**Fimbrin (fim), Neurospora crassa [Q7RVP7]**

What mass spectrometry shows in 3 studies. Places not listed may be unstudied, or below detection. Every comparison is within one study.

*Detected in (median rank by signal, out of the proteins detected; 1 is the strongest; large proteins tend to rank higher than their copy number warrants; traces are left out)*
- conidia [#150 of 3600 (1 study)]
- mycelium [#280 of 3600 (1 study)]
- cultured cells [#280 of 3200 (2 studies, 200 to 370)]